# Liver proteome of threespine stickleback (Gasterosteus aculeatus) pooled across temperature acclimations (1 to 355 of 711)

Livers were taken from threespine sticklebacks from two California populations, Klamath River and Big Lagoon, that had been acclimated to cold, intermediate or warm water (7, 15 or 25 °C). Runs from both populations and all temperatures are combined here into one liver proteome. The data were recorded by data-dependent tandem mass spectrometry to build a spectral library for later quantitative work on thermal acclimation.

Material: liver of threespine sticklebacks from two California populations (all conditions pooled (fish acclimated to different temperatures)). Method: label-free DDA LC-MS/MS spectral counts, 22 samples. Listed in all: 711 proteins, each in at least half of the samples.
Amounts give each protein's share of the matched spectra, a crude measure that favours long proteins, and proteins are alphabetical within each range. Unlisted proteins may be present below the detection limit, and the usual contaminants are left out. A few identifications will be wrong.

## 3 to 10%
id,protein_name
G3PKA4,"Fatty acid binding protein 10a, liver basic"

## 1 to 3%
gene_or_accession,protein
G3N5P1,Ribosomal protein L23
G3NBK7,Histone H2B
G3NC34,Elongation factor 1-alpha
G3NC51,Phosphoenolpyruvate carboxykinase 2 (mitochondrial)
G3NI19,Keratin 8
G3NMT5,Ribosomal protein L4
G3NRP8,Hcy-binding domain-containing protein
G3PJH2,Ribosomal protein L17
G3QBF0,Superoxide dismutase

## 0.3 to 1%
id,protein_name
COX5B,Cytochrome c oxidase subunit 5B
G3N752,Histone H2A
G3N7N7,Allantoicase
G3N810,Peptidyl-prolyl cis-trans isomerase
G3N8J1,Histone H4
G3N8L3,Histone H1
G3NBG2,Ribosomal protein L8
G3NBJ8,Histone H2A
G3NCR7,Death-associated protein
G3NEH8,Glutamate dehydrogenase 1b
G3NFC9,Calreticulin
G3NFU8,Selenium binding protein 1
G3NGS6,Fatty acid binding protein 11a
G3NGT0,Apolipoprotein A-II
G3NGV6,Ribosomal protein S19
G3NGX4,Tubulin beta chain
G3NGX5,Catalase
G3NH26,Malate dehydrogenase
G3NHJ8,Adenosylhomocysteinase
G3NI04,Polyadenylate-binding protein
G3NIK0,"Aldehyde dehydrogenase 9 family, member A1a, tandem duplicate 1"
G3NLD8,High density lipoprotein binding protein a
G3NLP1,Ribosome binding protein 1a
G3NNI3,"Ribosomal protein, large P2"
G3NRQ2,Apolipoprotein A-Ib
G3NRR7,"Myosin, heavy chain 9b, non-muscle"
G3NRT5,Malate dehydrogenase
G3NVG1,Protein disulfide-isomerase
G3NW60,Peptidyl-prolyl cis-trans isomerase
G3NX15,"Enolase 1a, (alpha)"
G3NXB8,Glutathione S-transferase rho
G3NY66,Glutathione S-transferase zeta 1
G3NYK9,Beta-actin
G3NZ55,Eukaryotic translation initiation factor 4Bb
G3P2P7,Heat shock 60 protein 1
G3P2Q4,Nucleolin
G3P2R6,Heat shock 10 protein 1
G3P5F2,alcohol dehydrogenase (NADP(+))
G3P6R2,Transketolase b
G3P6S6,"Heat shock protein 90, beta (grp94), member 1"
G3P7L3,Glyceraldehyde-3-phosphate dehydrogenase
G3P8K6,Si:dkey-4p15.3
G3PA34,40S ribosomal protein S12
G3PAD7,Eukaryotic translation initiation factor 5A
G3PDN8,4-hydroxyphenylpyruvate dioxygenase
G3PE30,"Alpha-1,4 glucan phosphorylase"
G3PET7,Legumain
G3PGD9,"Aldehyde dehydrogenase 6 family, member A1"
G3PHA5,Tr-type G domain-containing protein
G3PL98,Globin domain-containing protein
G3PLE8,ATP synthase subunit beta
G3PNE8,"Hemoglobin, alpha embryonic 5"
G3PPE0,Glutathione S-transferase theta 1a
G3PQX4,Ribosomal protein L31
G3PRU6,Formimidoyltransferase cyclodeaminase
G3PSC5,Ribosomal protein S15
G3PT01,Histone H2A
G3PT54,60S ribosomal protein L13
G3PUT5,Sterol carrier protein 2a
G3PW84,Far upstream element (FUSE) binding protein 1
G3PWI3,Heat shock protein 5
G3Q1L3,Fructose-bisphosphate aldolase
G3Q2D8,Protein disulfide-isomerase
G3Q3Z6,Clathrin light chain
G3Q486,"ATP synthase subunit d, mitochondrial"
G3Q7P8,Ribosomal protein L34
G3Q7S0,UTP--glucose-1-phosphate uridylyltransferase
G3QA90,Peroxiredoxin
G3QBL6,Ribosomal protein L23a
G3QCM9,Small ribosomal subunit protein uS11
HBE1,Uncharacterized protein
HINT1,Histidine triad nucleotide binding protein 1
RPL7A,Ribosomal protein L7a

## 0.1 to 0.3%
gene_or_accession,protein_name
ACO2,"Aconitate hydratase, mitochondrial"
AK2,"Adenylate kinase 2, mitochondrial"
ALYREF,Aly/REF export factor
CD5L,Uncharacterized protein
DBI,"Diazepam binding inhibitor, acyl-CoA binding protein"
EIF3A,Eukaryotic translation initiation factor 3 subunit A
FLNB,Filamin B
G3N461,"CCHC-type zinc finger, nucleic acid binding protein a"
G3N5F0,E2 ubiquitin-conjugating enzyme
G3N738,Peptidyl-prolyl cis-trans isomerase
G3N816,"Enolase 3, (beta, muscle)"
G3N8K2,"Protein disulfide isomerase family A, member 5"
G3N9S3,Mesencephalic astrocyte-derived neurotrophic factor
G3NA55,"Aconitase 1, soluble"
G3NB34,Small ribosomal subunit protein uS10
G3NBM8,60S ribosomal protein L36
G3NC33,Fatty acid synthase
G3NCD1,Peptidyl-prolyl cis-trans isomerase
G3NCH3,Thyroid hormone receptor associated protein 3b
G3ND17,NADH-cytochrome b5 reductase
G3ND86,Protein disulfide-isomerase
G3NDJ4,Multiple coagulation factor deficiency 2
G3NDY7,60S ribosomal protein L32
G3NFD3,Tropomyosin 1
G3NFG6,Ribosomal protein L21
G3NG11,Ribosomal protein L24
G3NG23,Cystatin-B
G3NGS3,Apolipoprotein C-I
G3NGU2,Multifunctional fusion protein
G3NH36,"Tyrosine 3-monooxygenase/tryptophan 5-monooxygenase activation protein, beta polypeptide a"
G3NH71,Ribosomal protein L35
G3NJ11,Ribosomal protein L6
G3NJA5,"Aldehyde dehydrogenase 2 family member, tandem duplicate 2"
G3NJT2,Fibrillarin
G3NKR2,Serine--pyruvate aminotransferase
G3NL83,"NADH dehydrogenase [ubiquinone] iron-sulfur protein 4, mitochondrial"
G3NLB9,Cystatin domain-containing protein
G3NLL5,4-aminobutyrate aminotransferase
G3NMF5,Ribosomal protein S10
G3NN79,Prosaposin
G3NNC4,Ezrin a
G3NPB1,Enoyl reductase (ER) domain-containing protein
G3NQA7,Cystatin fetuin-B-type domain-containing protein
G3NQA8,Glycine N-methyltransferase
G3NQY4,Calcium regulated heat stable protein 1
G3NRD3,Choline dehydrogenase
G3NSC6,Peptidylprolyl isomerase
G3NSH6,Hydroxysteroid (17-beta) dehydrogenase 4
G3NT37,Serine hydroxymethyltransferase 2 (mitochondrial)
G3NT55,Y box binding protein 1
G3NTC1,Methylenetetrahydrofolate dehydrogenase (NADP+ dependent) 1b
G3NTD6,ATP synthase subunit alpha
G3NUM7,Ribosomal protein S25
G3NVH9,Phosphoglucomutase 1
G3NXL0,Heterogeneous nuclear ribonucleoprotein K
G3NXY4,Phosphoglycerate mutase
G3NZ09,S-adenosylmethionine synthase
G3NZ10,Small ribosomal subunit protein eS17
G3P005,Ribosomal protein
G3P015,Ribosomal protein L14
G3P132,60S acidic ribosomal protein P0
G3P1P3,Pyrophosphatase (inorganic) 1b
G3P1S3,40S ribosomal protein S24
G3P2D0,Glutaredoxin (thioltransferase)
G3P2I2,Calpastatin
G3P2T9,Superoxide dismutase
G3P3Q9,Carnitine O-octanoyltransferase
G3P4Y4,"Protein disulfide isomerase family A, member 6"
G3P597,Valosin containing protein
G3P6I9,Triosephosphate isomerase
G3P7F7,Apobec1 complementation factor
G3P7K2,Heterogeneous nuclear ribonucleoprotein M
G3P846,Mitochondrial import inner membrane translocase subunit
G3P8F3,Cytochrome c oxidase subunit
G3P8V3,Electron transfer flavoprotein subunit alpha
G3PA13,Uncharacterized protein
G3PAG5,"Aldehyde dehydrogenase 8 family, member A1"
G3PBF5,Tropomyosin 4
G3PBQ0,Carbonyl reductase 1-like
G3PCG0,Ubiquitin-like domain-containing protein
G3PCV6,Thyroxine-binding globulin
G3PCY9,Cytochrome c domain-containing protein
G3PDR7,NADH:ubiquinone oxidoreductase subunit B10
G3PDS4,"Splicing factor 3a, subunit 1"
G3PDV0,Ribosomal protein S2
G3PDW0,40S ribosomal protein S7
G3PG45,Uncharacterized protein
G3PGH1,Eukaryotic translation initiation factor 5A
G3PH61,40S ribosomal protein S30
G3PH88,Peptidylprolyl isomerase
G3PHQ9,RAN binding protein 1
G3PI88,Ribosomal protein L10
G3PJV2,"Eukaryotic translation initiation factor 4 gamma, 1a"
G3PJV6,"Heat shock protein 90, alpha (cytosolic), class B member 1"
G3PK20,Serotransferrin
G3PKH2,Alanine--glyoxylate aminotransferase
G3PKR4,NOP58 ribonucleoprotein homolog (yeast)
G3PLG5,Fumarylacetoacetase
G3PM59,Si:dkey-159f12.2
G3PMG0,Phosphatidylethanolamine binding protein 1
G3PNE1,SERPINE1 mRNA binding protein 1a
G3PNT4,Core histone macro-H2A
G3PP08,60S ribosomal protein L27
G3PPK1,Carbonic anhydrase
G3PPP0,Glutamyl-prolyl-tRNA synthetase
G3PPW2,Serine and arginine rich splicing factor 2b
G3PQ66,Tubulin alpha chain
G3PQ71,RRM domain-containing protein
G3PQL2,"ATP synthase-coupling factor 6, mitochondrial"
G3PR49,Na(+)/H(+) exchange regulatory cofactor NHE-RF
G3PR82,Nucleoside diphosphate kinase
G3PS60,"Ribosomal protein, large P2, like"
G3PSE7,Ribosomal protein S28
G3PSH5,Sorbitol dehydrogenase
G3PT85,Dimethylglycine dehydrogenase
G3PTJ4,"Fructose-1,6-bisphosphatase 1b"
G3PTM9,Beta-hexosaminidase
G3PTN7,Aspartate aminotransferase
G3PU86,Phytanoyl-CoA dioxygenase domain containing 1
G3PUE2,Ribosomal protein L28
G3PUE4,Glyoxylate reductase/hydroxypyruvate reductase b
G3PVW2,Alanine--glyoxylate aminotransferase 2
G3PVY2,High mobility group box 2a
G3PWA9,Thioredoxin domain containing 12 (endoplasmic reticulum)
G3PWM0,"VAMP (vesicle-associated membrane protein)-associated protein A, like"
G3PXH5,Calnexin
G3PXI6,Calreticulin 3b
G3PY12,Cofilin 1
G3PY88,Annexin
G3PYU1,Cathepsin D
G3PYY3,Phosphotriesterase related
G3PZF6,Sarcosine dehydrogenase
G3PZS7,Ribosomal protein L12
G3PZT1,Aminoacyl tRNA synthetase complex-interacting multifunctional protein 1
G3PZZ1,Pyrophosphatase (inorganic) 2
G3Q071,UBX domain protein 1
G3Q0J6,AHNAK nucleoprotein
G3Q163,40S ribosomal protein S6
G3Q398,"Spectrin alpha, non-erythrocytic 1"
G3Q3C4,Ribosomal protein L26
G3Q4A5,Fibrinogen alpha chain
G3Q4X5,"Complement component c3a, duplicate 5"
G3Q520,NOP10 ribonucleoprotein homolog (yeast)
G3Q5E9,KH-type splicing regulatory protein
G3Q5U8,Peroxiredoxin 2
G3Q613,Thioredoxin
G3Q7I3,Heat shock protein 9
G3Q7Q5,Malate dehydrogenase
G3Q870,Pyruvate carboxylase
G3Q972,Ribosomal protein S16
G3Q990,Ependymin-like 1
G3Q9L0,Hypoxia up-regulated 1
G3QAQ6,Spectrin beta chain
G3QC79,Phosphoglycerate kinase
GSTM4,Glutathione S-transferase mu 4
HDGF,Heparin binding growth factor
NSFL1C,NSFL1 (p97) cofactor (p47)
RPL38,Ribosomal protein L38
RPS13,Ribosomal protein S13
RPS3A,40S ribosomal protein S3a
SRSF1,Serine and arginine rich splicing factor 1
SUCLG1,"Succinate--CoA ligase [ADP/GDP-forming] subunit alpha, mitochondrial"
SUCLG2,Succinate--CoA ligase
VAPB,VAMP associated protein B and C

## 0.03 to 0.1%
gene_or_accession,protein_name
AK1,Adenylate kinase isoenzyme 1
COMTD1,Catechol-O-methyltransferase domain containing 1
EIF2S2,Eukaryotic translation initiation factor 2 subunit beta
EIF3G,Eukaryotic translation initiation factor 3 subunit G
EIF3J,Eukaryotic translation initiation factor 3 subunit J
G3N4S6,Alpha-mannosidase
G3N6Z3,Splicing factor 1
G3N7F6,K Homology domain-containing protein
G3N8J3,Glycerate kinase
G3NBS9,Ribosomal protein L11
G3NCG6,Thioredoxin domain containing 5
G3NE83,Ribosomal protein L7
G3NGD2,40S ribosomal protein S27
G3NGE0,BCL2 associated athanogene 3
G3NGH7,"Collagen, type I, alpha 1b"
G3NGP2,Tumor protein D52
G3NH73,Polyadenylate-binding protein
G3NHD4,Glycogenin 1b
G3NII5,"SUB1 homolog, transcriptional regulator b"
G3NJB1,Acyl-CoA synthetase family member 2
G3NJM4,Copine I
G3NKB4,Large ribosomal subunit protein eL22
G3NKE4,"Dyskeratosis congenita 1, dyskerin"
G3NKP4,allantoinase
G3NKS5,S100 calcium binding protein U
G3NL79,"La ribonucleoprotein domain family, member 1B"
G3NLJ0,Ribosomal protein L35a
G3NLN2,Eukaryotic translation initiation factor 5
G3NLU0,"Reticulocalbin 3, EF-hand calcium binding domain"
G3NLX3,Dihydropyrimidinase
G3NN36,Alpha-2-macroglobulin-like
G3NPA8,V-crk avian sarcoma virus CT10 oncogene homolog
G3NPC5,chymotrypsin
G3NPY4,VAMP (vesicle-associated membrane protein)-associated protein B and C
G3NR28,Plasminogen
G3NTD1,glutathione transferase
G3NTK4,"Collagen, type I, alpha 2"
G3NTN6,"Fatty acid binding protein 1a, liver"
G3NUA3,DEP domain-containing protein
G3NWW5,Sulfotransferase
G3NXE2,Aspartate aminotransferase
G3NY86,Glucose-6-phosphate isomerase
G3P0C8,Selenoprotein M
G3P1A8,EWS RNA-binding protein 1b
G3P1C3,NADH:ubiquinone oxidoreductase subunit A7
G3P2H2,Calpastatin
G3P3C8,Isocitrate dehydrogenase
G3P3U6,ATP synthase inhibitory factor subunit 1b
G3P513,Upstream binding transcription factor
G3P550,Dolichyl-diphosphooligosaccharide--protein glycosyltransferase subunit 1
G3P5V0,Ribosomal protein S18
G3P7I2,Leukocyte cell-derived chemotaxin 2 like
G3P8K7,Histone H2A
G3P8M4,Eukaryotic translation initiation factor 5B
G3PAM5,Epidermal growth factor receptor pathway substrate 15
G3PBM7,"Trifunctional enzyme subunit alpha, mitochondrial"
G3PC16,High mobility group box 1b
G3PD51,Thyroxine-binding globulin
G3PDK0,"Glucan (1,4-alpha-), branching enzyme 1b"
G3PDN7,Hydroxyacylglutathione hydrolase
G3PE15,EF-hand domain-containing protein
G3PEY0,Hexose-6-phosphate dehydrogenase (glucose 1-dehydrogenase)
G3PFX9,Electron transfer flavoprotein subunit beta
G3PHC4,Nucleoside diphosphate kinase
G3PL95,Histone H1
G3PLU1,Apoptotic chromatin condensation inducer 1a
G3PM61,"Cytochrome b-c1 complex subunit Rieske, mitochondrial"
G3PN37,Canopy FGF signaling regulator 1
G3PP82,Cytochrome c oxidase subunit 5Ab
G3PPX0,Dihydropyrimidine dehydrogenase
G3PQA9,Nuclear protein 1b
G3PR19,Cold inducible RNA binding protein b
G3PRS7,Eukaryotic translation elongation factor 1 beta 2
G3PS42,Methylmalonyl CoA epimerase
G3PT06,Septin
G3PT75,Tubulin-specific chaperone A
G3PTW8,Methenyltetrahydrofolate synthetase domain containing
G3PUF6,Sushi domain-containing protein
G3PUN8,Ribosomal protein L9
G3PUQ4,Uncharacterized protein
G3PW56,Aspartylglucosaminidase
G3PW79,Endothelial differentiation-related factor 1
G3PWS4,Far upstream element (FUSE) binding protein 3
G3PY18,Ribosomal protein S17
G3PYN7,Family with sequence similarity 136 member A
G3PZQ5,Ribosomal protein L36A
G3Q084,EH-domain containing 1a
G3Q0K3,Eukaryotic translation elongation factor 1 gamma
G3Q317,Heterogeneous nuclear ribonucleoprotein H1
G3Q3A5,SET nuclear proto-oncogene b
G3Q3R5,Carnitine O-acetyltransferase a
G3Q410,N-acetylneuraminic acid synthase a
G3Q434,Hypoxanthine phosphoribosyltransferase
G3Q4H1,40S ribosomal protein S4
G3Q4H4,Iduronate 2-sulfatase
G3Q4Z0,Tubulin beta chain
G3Q615,Phytanoyl-CoA 2-hydroxylase
G3Q7U9,Perilipin
G3Q8E5,Zgc:101765
G3Q8S3,Dpy-30 histone methyltransferase complex regulatory subunit
G3Q933,RNA binding motif protein 4.3
G3Q9F3,Eukaryotic translation initiation factor 4A1A
G3QAD1,Nucleophosmin 1a
G3QBS9,Peroxiredoxin 4
G3QBU5,ADP/ATP translocase
RIDA,Reactive intermediate imine deaminase A homolog
SIAE,Sialic acid acetylesterase
TUBA1C,Tubulin alpha chain

The list has a hepatic signature. Liver-basic fatty acid binding protein 10a ranks first, and nearby are the gluconeogenic mitochondrial phosphoenolpyruvate carboxykinase, a homocysteine-binding methyltransferase, catalase, 4-hydroxyphenylpyruvate dioxygenase, glycogen phosphorylase and apolipoproteins A-I and A-II. Hemoglobin and globin chains come from blood held in the organ. Values are each protein's share of the spectral counts, not absolute amounts.